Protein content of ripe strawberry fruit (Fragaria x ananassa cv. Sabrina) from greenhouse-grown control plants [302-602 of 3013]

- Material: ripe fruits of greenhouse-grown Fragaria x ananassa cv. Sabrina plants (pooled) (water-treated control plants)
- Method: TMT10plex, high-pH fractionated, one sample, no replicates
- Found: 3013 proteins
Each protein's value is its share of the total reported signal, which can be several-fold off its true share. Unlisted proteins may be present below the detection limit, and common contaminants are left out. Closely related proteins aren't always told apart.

- 1366047939, chaperone protein dnaJ 10-like from Rosa chinensis: 780 ppm
- 1279836988, 60S ribosomal protein L7a-2 isoform X1 from Cucurbita moschata: 780 ppm
- 1358165615, putative T-complex protein 1, epsilon subunit from Rosa chinensis: 780 ppm
- 951008768, topless-related protein 4 isoform X1 from Vigna radiata: 780 ppm
- 1366042242, short-chain dehydrogenase/reductase 2b-like from Rosa chinensis: 780 ppm
- 1358177304, putative proton-exporting ATPase from Rosa chinensis: 770 ppm
- 1366025620, protein disulfide-isomerase-like from Rosa chinensis: 770 ppm
- 1338439989, Aspartic peptidase from Parasponia andersonii: 770 ppm
- 1358169098, putative adenosine kinase from Rosa chinensis: 770 ppm
- 1365961025, alpha-aminoadipic semialdehyde synthase isoform X1 from Rosa chinensis: 760 ppm
- 1137206743, Ribosomal protein L5 from Corchorus capsularis: 760 ppm
- 1358145188, putative proteasome component (PCI) domain-containing protein from Rosa chinensis: 760 ppm
- 1352872294, ras-related protein Rab2BV from Prunus yedoensis: 760 ppm
- 1353890072, ras-related protein Rab11D from Prunus yedoensis: 760 ppm
- 1358183391, putative C2 domain-containing protein from Rosa chinensis: 760 ppm
- 1208528619, hypothetical protein CDL15_Pgr001627 from Punica granatum: 760 ppm
- 537361073, MLP-like protein 28-like from Fragaria x: 760 ppm
- 1366017681, sucrose-binding protein-like from Rosa chinensis: 760 ppm
- 1333135563, succinate--CoA ligase from Cucurbita pepo: 760 ppm
- 1366037716, patellin-3 from Rosa chinensis: 750 ppm
- 947083943, hypothetical protein GLYMA_10G066700 from Glycine max: 750 ppm
- 1365988609, 60S ribosomal protein L27a-3 from Rosa chinensis: 750 ppm
- 1365990974, importin beta-like SAD2 from Rosa chinensis: 750 ppm
- 1365962631, probable Xaa-Pro aminopeptidase P from Rosa chinensis: 750 ppm
- 1366047697, probable aldehyde dehydrogenase isoform X1 from Rosa chinensis: 740 ppm
- 1358154670, putative 14-3-3 protein from Rosa chinensis: 740 ppm
- 1279756327, ERBB-3 BINDING PROTEIN 1 from Cucurbita moschata: 740 ppm
- 1471998555, 14-3-3-like protein B from Medicago truncatula: 730 ppm
- 1358172690, putative thioredoxin-disulfide reductase from Rosa chinensis: 730 ppm
- 1305265610, hypothetical protein CRG98_001573 from Punica granatum: 730 ppm
- 122246055, Chalcone--flavonone isomerase 2: 730 ppm
- 1219127413, probable nucleoredoxin 1 from Chenopodium quinoa: 730 ppm
- 1358142958, putative cellulase from Rosa chinensis: 720 ppm
- 1358166061, putative Heat shock protein Hsp90 family from Rosa chinensis: 720 ppm
- 747087107, GDP-mannose 3,5-epimerase 2-like from Sesamum indicum: 720 ppm
- 1277360317, trihelix transcription factor GT-2F from Fragaria x: 720 ppm
- 1238789804, ribulose 1,5-bisphosphate carboxylase/oxygenase large subunit (chloroplast) from Conyza bonariensis: 720 ppm
- 1527563431, phosphoglycerate kinase, chloroplastic from Coffea arabica: 720 ppm
- 297819656, mitochondrial outer membrane protein porin 2 from Arabidopsis lyrata: 720 ppm
- 1012184755, villin-3 from Arachis duranensis: 710 ppm
- 1492270510, hypothetical protein C2845_PM03G14530 from Panicum miliaceum: 710 ppm
- 1009168153, V-type proton ATPase subunit G-like from Ziziphus jujuba: 710 ppm
- 1366027467, aspartate--tRNA ligase 2, cytoplasmic from Rosa chinensis: 710 ppm
- 1321243216, glutathione reductase 3 from Rosa hybrid: 710 ppm
- 1358149788, putative dynamin central domain, dynamin, GTPase domain, GTPase effector domain, Dynamin superfamily from Rosa chinensis: 710 ppm
- 1365937002, cysteine proteinase inhibitor 12 from Rosa chinensis: 710 ppm
- 1358143151, putative clathrin adaptor, alpha/beta/gamma-adaptin, appendage, Ig-like subdomain-containing protein from Rosa chinensis: 700 ppm
- 1366027885, adenine phosphoribosyltransferase 1-like isoform X1 from Rosa chinensis: 700 ppm
- 1366026943, ornithine carbamoyltransferase, chloroplastic from Rosa chinensis: 700 ppm
- 1130631207, actin-66-like from Elaeis guineensis: 700 ppm
- 1358168602, putative universal stress protein A from Rosa chinensis: 690 ppm
- 947066030, hypothetical protein GLYMA_14G073000 from Glycine max: 690 ppm
- 1358150723, putative protein kinase CAMK-CDPK family from Rosa chinensis: 690 ppm
- 769816742, 40S ribosomal protein S19-3 from Amborella trichopoda: 690 ppm
- 1358153846, putative plastid lipid-associated protein/fibrillin from Rosa chinensis: 690 ppm
- 1358165104, putative ATP citrate synthase from Rosa chinensis: 690 ppm
- 1365980751, 2-Cys peroxiredoxin BAS1, chloroplastic-like from Rosa chinensis: 680 ppm
- 1358181616, putative transcription factor C2H2 family from Rosa chinensis: 680 ppm
- 1358182298, putative UDP-glucose 6-dehydrogenase from Rosa chinensis: 680 ppm
- 1365963124, 26S proteasome non-ATPase regulatory subunit 4 homolog from Rosa chinensis: 670 ppm
- 1365996825, mitochondrial outer membrane protein porin 4 from Rosa chinensis: 670 ppm
- 1358165756, putative BRO1 domain, ALIX V-shaped domain-containing protein from Rosa chinensis: 670 ppm
- 1358153430, putative transcription factor bZIP family from Rosa chinensis: 670 ppm
- 1358153821, putative fumarylacetoacetase from Rosa chinensis: 670 ppm
- 1366024566, ras GTPase-activating protein-binding protein 1 from Rosa chinensis: 660 ppm
- 1366039811, 6-phosphogluconate dehydrogenase, decarboxylating 2, chloroplastic-like from Rosa chinensis: 660 ppm
- 1366022737, 60S ribosomal protein L18-2-like from Rosa chinensis: 660 ppm
- 1365952084, ATP synthase subunit d, mitochondrial from Rosa chinensis: 660 ppm
- 1358161706, putative EF-hand domain pair protein from Rosa chinensis: 660 ppm
- 1366039135, dynamin-related protein 5A from Rosa chinensis: 660 ppm
- 1516569563, unnamed protein product from Brassica oleracea: 650 ppm
- 1366014936, ubiquitin-activating enzyme E1 1-like isoform X2 from Rosa chinensis: 650 ppm
- 1137225385, Ribosomal protein L10e from Corchorus olitorius: 650 ppm
- 1365980885, cysteine synthase from Rosa chinensis: 650 ppm
- 1365959287, 40S ribosomal protein S12-like from Rosa chinensis: 650 ppm
- 1358161064, putative formate--tetrahydrofolate ligase from Rosa chinensis: 650 ppm
- 1201319794, DnaJ domain from Macleaya cordata: 650 ppm
- 1365986023, U2 small nuclear ribonucleoprotein A' isoform X1 from Rosa chinensis: 640 ppm
- 802568330, eukaryotic translation initiation factor 3 subunit H from Jatropha curcas: 640 ppm
- 1365931413, uncharacterized protein LOC112202986 isoform X1 from Rosa chinensis: 640 ppm
- 1365978962, ferritin, chloroplastic from Rosa chinensis: 640 ppm
- 1358186530, putative prohibitin, Band 7 domain-containing protein from Rosa chinensis: 640 ppm
- 1338430554, S-phase kinase-associated protein from Parasponia andersonii: 640 ppm
- 1358180842, putative orotate phosphoribosyltransferase, Orotidine-5'-phosphate decarboxylase from Rosa chinensis: 640 ppm
- 1366053141, probable cinnamyl alcohol dehydrogenase 1 isoform X1 from Rosa chinensis: 630 ppm
- 1358165267, putative ribosomal protein S27e from Rosa chinensis: 630 ppm
- 1365977968, eukaryotic translation initiation factor 3 subunit A from Rosa chinensis: 630 ppm
- 1162525261, alpha-galactosidase 3 from Prunus persica: 630 ppm
- 1365947309, proline-rich protein HaeIII subfamily 1-like from Rosa chinensis: 630 ppm
- 1216259817, ubiquitin-conjugating enzyme E2 28-like isoform X1 from Manihot esculenta: 630 ppm
- 769822822, small nuclear ribonucleoprotein SmD3b isoform X1 from Amborella trichopoda: 630 ppm
- 1366021717, polyadenylate-binding protein 2-like from Rosa chinensis: 630 ppm
- 1366045149, glucose-6-phosphate isomerase 1, chloroplastic-like isoform X1 from Rosa chinensis: 630 ppm
- 1358162040, putative electron transfer flavoprotein, beta subunit from Rosa chinensis: 630 ppm
- 1365947436, NAD-dependent malic enzyme 59 kDa isoform, mitochondrial isoform X1 from Rosa chinensis: 630 ppm
- 1358151825, putative cullin protein, neddylation from Rosa chinensis: 620 ppm
- 1366008938, prefoldin subunit 6 from Rosa chinensis: 620 ppm
- 1366041079, malate dehydrogenase, chloroplastic from Rosa chinensis: 620 ppm
- 1358185634, putative tripeptidyl-peptidase II from Rosa chinensis: 620 ppm
- 44889030, Peptide methionine sulfoxide reductase: 620 ppm
- 1366032363, 5'-3' exoribonuclease 2 from Rosa chinensis: 620 ppm
- 1220087561, uncharacterized protein At4g13200, chloroplastic from Prunus avium: 620 ppm
- 1366028834, glycine-rich cell wall structural protein 1.8 from Rosa chinensis: 610 ppm
- 1365940597, carotenoid 9,10(9',10')-cleavage dioxygenase 1 from Rosa chinensis: 610 ppm
- 1365968252, 40S ribosomal protein S2-4-like from Rosa chinensis: 610 ppm
- 30687411, Dihydrolipoamide succinyltransferase from Arabidopsis thaliana: 610 ppm
- 1387813733, transport protein particle (TRAPP) component from Artemisia annua: 610 ppm
- 1365979617, V-type proton ATPase subunit G-like from Rosa chinensis: 610 ppm
- 1389805749, GTP-binding protein SAR1A-like from Cynara cardunculus: 610 ppm
- 1366031611, NADP-dependent D-sorbitol-6-phosphate dehydrogenase-like from Rosa chinensis: 600 ppm
- 1493267534, NADH dehydrogenase subunit 9 (mitochondrion) from Silene vulgaris: 600 ppm
- 1358171789, putative codeine 3-O-demethylase from Rosa chinensis: 600 ppm
- 1366017088, malonyl-CoA decarboxylase, mitochondrial isoform X1 from Rosa chinensis: 600 ppm
- 1358178271, putative 2-oxo-3-(5-oxofuran-2-ylidene)propanoate lactonase from Rosa chinensis: 590 ppm
- 1365993060, threonine--tRNA ligase, mitochondrial 1 from Rosa chinensis: 590 ppm
- 1358162222, hypothetical protein RchiOBHm_Chr4g0394491 from Rosa chinensis: 590 ppm
- 1358164390, putative alpha/Beta hydrolase from Rosa chinensis: 590 ppm
- 1338469765, Peptide chain release factor eRF1/aRF from Trema orientale: 590 ppm
- 1170968267, ATP synthase CF1 beta subunit (plastid) from Leucosidea sericea: 590 ppm
- 1139792000, hypothetical protein PRUPE_2G302600 from Prunus persica: 590 ppm
- 1366025904, DEAD-box ATP-dependent RNA helicase 56 from Rosa chinensis: 590 ppm
- 1358152396, putative initiation factor eIF-4 gamma, MA3 from Rosa chinensis: 590 ppm
- 359475042, peptidyl-prolyl cis-trans isomerase from Vitis vinifera: 580 ppm
- 1365992573, ATP-citrate synthase alpha chain protein 1 from Rosa chinensis: 580 ppm
- 1365959654, glucose-6-phosphate 1-dehydrogenase, cytoplasmic from Rosa chinensis: 580 ppm
- 122063219, Calmodulin: 580 ppm
- 1366039804, carbamoyl-phosphate synthase large chain, chloroplastic-like from Rosa chinensis: 570 ppm
- 1358152595, putative glucose-1-phosphate adenylyltransferase from Rosa chinensis: 570 ppm
- 1365992550, 60S ribosomal protein L5-like from Rosa chinensis: 570 ppm
- 255573891, acetyl-coenzyme A carboxylase carboxyl transferase subunit alpha, chloroplastic from Ricinus communis: 570 ppm
- 1147615352, multiple organellar RNA editing factor 8, chloroplastic/mitochondrial from Ananas comosus: 570 ppm
- 1358166992, putative pyruvate kinase from Rosa chinensis: 570 ppm
- 1269939122, tubulin alpha-3 chain-like from Durio zibethinus: 570 ppm
- 1358164280, putative peroxidase from Rosa chinensis: 570 ppm
- 1366008510, ER membrane protein complex subunit 8/9 homolog from Rosa chinensis: 570 ppm
- 1350266909, peptidyl-prolyl cis-trans isomerase FKBP62 isoform X1 from Morus notabilis: 570 ppm
- 1366030188, aminopeptidase M1 from Rosa chinensis: 560 ppm
- 356539516, 40S ribosomal protein S2-4 from Glycine max: 560 ppm
- 1366053999, 26S proteasome non-ATPase regulatory subunit 8 homolog A from Rosa chinensis: 560 ppm
- 302759505, biotin carboxylase 1, chloroplastic from Selaginella moellendorffii: 560 ppm
- 1358158313, putative oxoglutarate/iron-dependent dioxygenase, non-heme dioxygenase domain-containing protein from Rosa chinensis: 560 ppm
- 1139757021, hypothetical protein PRUPE_8G178100 from Prunus persica: 560 ppm
- 1371494907, Profilin-1 like from Actinidia chinensis: 550 ppm
- 1358181852, putative ribosomal protein L6 from Rosa chinensis: 550 ppm
- 1365967181, 60S ribosomal protein L28-1-like from Rosa chinensis: 550 ppm
- 1333483716, hypothetical protein PHYPA_006514 from Physcomitrella patens: 550 ppm
- 567866859, casein kinase II subunit alpha-2 isoform X1 from Citrus clementina: 550 ppm
- 1137174202, Spermidine/spermine synthases family from Corchorus olitorius: 550 ppm
- 1366047121, monodehydroascorbate reductase, chloroplastic/mitochondrial isoform X1 from Rosa chinensis: 550 ppm
- 1366011646, vesicle-fusing ATPase from Rosa chinensis: 550 ppm
- 1365997049, proline--tRNA ligase, cytoplasmic from Rosa chinensis: 550 ppm
- 595804041, ferredoxin--NADP reductase, leaf isozyme, chloroplastic from Prunus persica: 550 ppm
- 1111014236, CBS domain-containing protein CBSX3, mitochondrial from Nicotiana attenuata: 550 ppm
- 1365997884, 40S ribosomal protein S3a from Rosa chinensis: 540 ppm
- 1366049069, bifunctional UDP-glucose 4-epimerase and UDP-xylose 4-epimerase 1 from Rosa chinensis: 540 ppm
- 1365964995, tubulin alpha-2 chain-like from Rosa chinensis: 540 ppm
- 1322371274, hypothetical protein LSAT_5X21300 from Lactuca sativa: 540 ppm
- 1365995052, putative uncharacterized protein DDB_G0271606 from Rosa chinensis: 540 ppm
- 1139797992, hypothetical protein PRUPE_1G262100 from Prunus persica: 540 ppm
- 1358146144, putative glutathione transferase from Rosa chinensis: 540 ppm
- 1366029168, UDP-glucuronic acid decarboxylase 2-like from Rosa chinensis: 540 ppm
- 1358141947, putative phenylalanine--tRNA ligase from Rosa chinensis: 530 ppm
- 1358175020, putative pyridoxal kinase from Rosa chinensis: 530 ppm
- 1366021134, cysteine proteinase RD21A-like from Rosa chinensis: 530 ppm
- 1365966167, inositol-3-phosphate synthase from Rosa chinensis: 530 ppm
- 1358179707, putative cytochrome c1 from Rosa chinensis: 530 ppm
- 1150153145, probable aldo-keto reductase 2 from Cajanus cajan: 530 ppm
- 1269881896, multiprotein-bridging factor 1b isoform X1 from Durio zibethinus: 530 ppm
- 1347676307, hypothetical protein GOBAR_AA39238 from Gossypium barbadense: 530 ppm
- 1358167056, putative oxaloacetate decarboxylase from Rosa chinensis: 530 ppm
- 1358177267, putative alanine transaminase from Rosa chinensis: 520 ppm
- 1358141954, putative phosphopyruvate hydratase from Rosa chinensis: 520 ppm
- 1238286610, hypothetical protein PAHAL_2G010500 from Panicum hallii: 520 ppm
- 357114085, chaperonin CPN60-1, mitochondrial from Brachypodium distachyon: 520 ppm
- 1130858139, Aconitase domain-containing protein/Aconitase_C domain-containing protein from Cephalotus follicularis: 520 ppm
- 1366010089, thioredoxin-like protein YLS8 from Rosa chinensis: 520 ppm
- 1358144266, putative acetylornithine deacetylase from Rosa chinensis: 510 ppm
- 1350287423, argininosuccinate synthase, chloroplastic isoform X1 from Morus notabilis: 510 ppm
- 1350209021, ankyrin repeat domain-containing protein 2A from Morus notabilis: 510 ppm
- 1220042899, NADP-dependent malic enzyme from Prunus avium: 510 ppm
- 1365972093, chaperone protein ClpB3, chloroplastic isoform X1 from Rosa chinensis: 510 ppm
- 1365988643, eukaryotic initiation factor 4A-3-like from Rosa chinensis: 510 ppm
- 1445402899, Cytochrome c-2 from Mucuna pruriens: 510 ppm
- 1102690416, hypothetical protein TanjilG_21187 from Lupinus angustifolius: 510 ppm
- 1322349264, hypothetical protein LSAT_1X129581 from Lactuca sativa: 510 ppm
- 1365997631, 60S ribosomal protein L13a-4-like from Rosa chinensis: 510 ppm
- 1358179862, putative ATPase, V1 complex, subunit C from Rosa chinensis: 500 ppm
- 1366030137, dolichyl-diphosphooligosaccharide--protein glycosyltransferase 48 kDa subunit from Rosa chinensis: 500 ppm
- 1358158798, putative UDP-glucuronate decarboxylase from Rosa chinensis: 500 ppm
- 1358175608, putative ketol-acid reductoisomerase (NADP(+)) from Rosa chinensis: 500 ppm
- 1365980543, tubulin beta-1 chain-like from Rosa chinensis: 500 ppm
- 1366025207, ATP-dependent 6-phosphofructokinase 6 from Rosa chinensis: 500 ppm
- 1344038603, serpin-ZX from Quercus suber: 500 ppm
- 1344009583, elongation factor 1-alpha from Quercus suber: 500 ppm
- 1516539049, unnamed protein product, partial from Brassica rapa: 500 ppm
- 1365952258, protein IN2-1 homolog B-like from Rosa chinensis: 490 ppm
- 462013, Endoplasmin homolog: 490 ppm
- 1358164162, putative ribosomal protein S13 from Rosa chinensis: 490 ppm
- 1365998211, xylose isomerase from Rosa chinensis: 490 ppm
- 1191665342, putative translation elongation factor IF5A from Helianthus annuus: 490 ppm
- 1358174799, putative ribonucleoside-diphosphate reductase from Rosa chinensis: 490 ppm
- 1252313295, ATPase subunit 1 (mitochondrion) from Platycodon grandiflorus: 490 ppm
- 1139773437, hypothetical protein PRUPE_5G146800 from Prunus persica: 490 ppm
- 1365969262, V-type proton ATPase subunit D from Rosa chinensis: 490 ppm
- 1102774188, probable 6-phosphogluconolactonase 4, chloroplastic isoform X1 from Nelumbo nucifera: 490 ppm
- 1365997799, 3-ketoacyl-CoA thiolase 2, peroxisomal from Rosa chinensis: 490 ppm
- 1273160574, hypothetical protein AQUCO_02000032v1 from Aquilegia coerulea: 480 ppm
- 765365492, bifunctional dihydroflavonol 4-reductase/flavanone 4-reductase-like from Fragaria x: 480 ppm
- 1365970562, peroxiredoxin-2 from Rosa chinensis: 480 ppm
- 1358164754, putative protein-synthesizing GTPase from Rosa chinensis: 480 ppm
- 1137179253, C2 calcium-dependent membrane targeting from Corchorus capsularis: 480 ppm
- 1358153915, putative phytepsin from Rosa chinensis: 480 ppm
- 1366050895, betaine aldehyde dehydrogenase 1, chloroplastic from Rosa chinensis: 480 ppm
- 1220035472, glycine-rich RNA-binding protein-like isoform X1 from Prunus avium: 470 ppm
- 1162527529, heavy metal-associated isoprenylated plant protein 39 isoform X1 from Prunus persica: 470 ppm
- 1365996750, isoleucine--tRNA ligase, cytoplasmic from Rosa chinensis: 470 ppm
- 1228869902, 2-oxoglutarate dehydrogenase, mitochondrial-like from Helianthus annuus: 470 ppm
- 1139794380, hypothetical protein PRUPE_1G061800 from Prunus persica: 470 ppm
- 1358149657, putative inorganic diphosphatase from Rosa chinensis: 470 ppm
- 1358155395, putative cytochrome P450 from Rosa chinensis: 470 ppm
- 1139780973, hypothetical protein PRUPE_3G009500 from Prunus persica: 470 ppm
- 1365963051, probable mitochondrial saccharopine dehydrogenase-like oxidoreductase At5g39410 from Rosa chinensis: 470 ppm
- 1358164103, putative proteasome endopeptidase complex from Rosa chinensis: 470 ppm
- 1485818299, TPA_asm: NADH dehydrogenase subunit 7 (mitochondrion) from Arabidopsis thaliana: 470 ppm
- 1139764184, hypothetical protein PRUPE_6G001600 from Prunus persica: 470 ppm
- 1365951456, serine carboxypeptidase-like from Rosa chinensis: 470 ppm
- 1366011018, acetolactate synthase small subunit 1, chloroplastic-like from Rosa chinensis: 460 ppm
- 1358169093, Phenylalanine ammonia-lyase 1 from Rosa chinensis: 460 ppm
- 1139794368, hypothetical protein PRUPE_1G060900 from Prunus persica: 460 ppm
- 1527545408, heat shock 70 kDa protein 15-like from Coffea arabica: 460 ppm
- 1343969254, glutamate decarboxylase-like from Quercus suber: 460 ppm
- 1358147026, putative ligase from Rosa chinensis: 460 ppm
- 1358162320, putative 3-isopropylmalate dehydratase from Rosa chinensis: 460 ppm
- 703090168, stem-specific protein TSJT1 from Morus notabilis: 460 ppm
- 1358152334, putative Galactose-binding domain-containing protein from Rosa chinensis: 460 ppm
- 1352874596, nudix hydrolase 3 from Prunus yedoensis: 460 ppm
- 1366048141, hydroxymethylglutaryl-CoA synthase from Rosa chinensis: 460 ppm
- 11133775, Protein disulfide-isomerase: 460 ppm
- 769796414, probable ATP synthase 24 kDa subunit, mitochondrial from Amborella trichopoda: 450 ppm
- 1343972505, UTP--glucose-1-phosphate uridylyltransferase from Quercus suber: 450 ppm
- 1365997377, dihydrolipoyl dehydrogenase 2, chloroplastic from Rosa chinensis: 450 ppm
- 1358178933, putative ribosomal protein S19e from Rosa chinensis: 450 ppm
- 1358165399, putative nuclear transport factor 2, NTF2-like domain-containing protein from Rosa chinensis: 450 ppm
- 1338440396, Glycine dehydrogenase (decarboxylating) from Parasponia andersonii: 450 ppm
- 1216941804, gamma aminobutyrate transaminase 3, chloroplastic-like isoform X1 from Hevea brasiliensis: 450 ppm
- 1366044888, UPF0160 protein from Rosa chinensis: 450 ppm
- 1009153583, 2-methylene-furan-3-one reductase-like from Ziziphus jujuba: 450 ppm
- 1226815410, adenosine kinase 2-like from Spinacia oleracea: 450 ppm
- 1333107801, alanine aminotransferase 2-like from Cucurbita pepo: 450 ppm
- 1365931541, uncharacterized protein LOC112182672 from Rosa chinensis: 450 ppm
- 1358176020, putative 3-isopropylmalate dehydrogenase from Rosa chinensis: 440 ppm
- 1358173197, putative NAD(P)H dehydrogenase (quinone) from Rosa chinensis: 440 ppm
- 1358143212, putative glutamate--cysteine ligase from Rosa chinensis: 440 ppm
- 1190332479, pyridine nucleotide-disulphide oxidoreductase from Glycine max: 440 ppm
- 1358155378, putative coatomer, epsilon subunit protein from Rosa chinensis: 440 ppm
- 1358168968, putative L-ascorbate peroxidase from Rosa chinensis: 440 ppm
- 1366048415, UDP-glucose 4-epimerase GEPI48 from Rosa chinensis: 440 ppm
- 1358151176, putative oxidoreductase, S-(hydroxymethyl)glutathione synthase from Rosa chinensis: 440 ppm
- 1137200151, Methionine synthase, vitamin-B12 independent from Corchorus capsularis: 440 ppm
- 1276263896, Acetolactate synthase, small subunit from Handroanthus impetiginosus: 440 ppm
- 922395925, protein SIEVE ELEMENT OCCLUSION B from Medicago truncatula: 440 ppm
- 1366009609, lactoylglutathione lyase isoform X1 from Rosa chinensis: 440 ppm
- 113436, Alcohol dehydrogenase: 440 ppm
- 1269874935, ATP-dependent Clp protease proteolytic subunit 2, mitochondrial-like from Durio zibethinus: 440 ppm
- 568849997, probable fructokinase-4 from Citrus sinensis: 430 ppm
- 1139790692, hypothetical protein PRUPE_2G224400 from Prunus persica: 430 ppm
- 1139786742, hypothetical protein PRUPE_2G000700 from Prunus persica: 430 ppm
- 1358162458, putative NADP-dependent oxidoreductase domain-containing protein from Rosa chinensis: 430 ppm
- 1445403850, Serine hydroxymethyltransferase 3, chloroplastic, partial from Mucuna pruriens: 430 ppm
- 1353905055, isocitrate dehydrogenase from Prunus yedoensis: 430 ppm
- 1130842851, Thaumatin domain-containing protein/Ufm1 domain-containing protein from Cephalotus follicularis: 430 ppm
- 1366030232, oil body-associated protein 1A-like from Rosa chinensis: 430 ppm
- 1358168774, putative oxysterol-binding protein from Rosa chinensis: 430 ppm
- 1365936353, protein transport protein SEC31 homolog B from Rosa chinensis: 430 ppm
- 1358151363, putative 11-S seed storage protein, plant from Rosa chinensis: 420 ppm
- 1366036236, prostaglandin E synthase 2-like from Rosa chinensis: 420 ppm
- 1344080629, glutathione S-transferase DHAR2-like from Quercus suber: 420 ppm
- 1358151840, putative glutathione transferase from Rosa chinensis: 420 ppm
- 1366012671, 2-dehydro-3-deoxyphosphooctonate aldolase 1 from Rosa chinensis: 420 ppm
- 1365985490, uncharacterized protein At5g02240 from Rosa chinensis: 420 ppm
- 351720718, uncharacterized protein LOC100305730 from Glycine max: 420 ppm
- 1366012599, obg-like ATPase 1 from Rosa chinensis: 420 ppm
- 1358170010, putative enoyl-[acyl-carrier-protein] reductase (NADH) from Rosa chinensis: 420 ppm
- 1333726398, hypothetical protein POPTR_T051300 from Populus trichocarpa: 420 ppm
- 1366033046, bifunctional D-cysteine desulfhydrase/1-aminocyclopropane-1-carboxylate deaminase, mitochondrial from Rosa chinensis: 420 ppm
- 1371512037, Eukaryotic peptide chain release factor GTP-binding subunit ERF3A like from Actinidia chinensis: 420 ppm
- 1353888110, non-functional NADPH-dependent codeinone reductase 2 from Prunus yedoensis: 420 ppm
- 1358167371, hypothetical protein RchiOBHm_Chr3g0451171 from Rosa chinensis: 410 ppm
- 802565321, heat shock cognate 70 kDa protein from Jatropha curcas: 410 ppm
- 99083475, stearoyl-acyl-carrier protein desaturase from Saussurea involucrata: 410 ppm
- 1117437654, ras-related protein RABB1c-like from Lupinus angustifolius: 410 ppm
- 1365989005, 10 kDa chaperonin, mitochondrial-like from Rosa chinensis: 410 ppm
- 1350245806, mediator of RNA polymerase II transcription subunit 37f from Eutrema salsugineum: 410 ppm
- 1365983728, sorting nexin 1 isoform X1 from Rosa chinensis: 410 ppm
- 1117528107, guanine nucleotide-binding protein subunit beta-like protein from Lupinus angustifolius: 410 ppm
- 1139790725, hypothetical protein PRUPE_2G227100 from Prunus persica: 410 ppm
- 1358177531, putative transferase from Rosa chinensis: 410 ppm
- 1273153668, hypothetical protein AQUCO_03500055v1 from Aquilegia coerulea: 410 ppm
- 1139761344, hypothetical protein PRUPE_7G129300 from Prunus persica: 410 ppm
- 567198040, S-adenosylmethionine synthase 2 from Eutrema salsugineum: 410 ppm
- 1366032166, 5'-methylthioadenosine/S-adenosylhomocysteine nucleosidase 2-like from Rosa chinensis: 410 ppm